== RHTO_05134 (Arginine biosynthesis bifunctional protein ArgJ, mitochondrial), Rhodotorula toruloides ==

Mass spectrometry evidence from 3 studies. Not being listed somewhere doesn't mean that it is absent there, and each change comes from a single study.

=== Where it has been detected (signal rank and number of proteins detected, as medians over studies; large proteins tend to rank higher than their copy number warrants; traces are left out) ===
cultured cells: rank 620 of 2800 (3 studies, 230 to 690)

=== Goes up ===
adapted strain with 20 mmol/L H2O2 (171 h) vs parental strain without H2O2 (168 h), both in late stationary phase [Rhodotorula toruloides cells grown on xylose in batch bioreactors]: 1.6x (n=3)

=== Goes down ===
xylose vs glucose as carbon source, exponential phase [Rhodotorula toruloides CCT 7815 cells grown in batch bioreactors in chemically defined mineral medium]: 3.9x (n=2)